# Paxillin (pxna) in Danio rerio [Q6R3L1]

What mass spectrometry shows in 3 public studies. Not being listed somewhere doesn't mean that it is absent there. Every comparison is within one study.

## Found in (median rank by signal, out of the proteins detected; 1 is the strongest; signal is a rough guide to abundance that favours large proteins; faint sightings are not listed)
  PAC2 cells	#1600 of 6400 (1 study)
  larval trunk	#2000 of 5700 (1 study)
  sperm	#2400 of 4700 (1 study)

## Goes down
  zebrafish PAC2 embryonic cell line cultured cells; day 28 (late stationary phase) vs day 4 (early exponential phase): 2.2-fold (n=3)
  zebrafish PAC2 embryonic cell line cultured cells; day 18 (early stationary phase) vs day 7 (mid-exponential phase): 1.8-fold (n=3)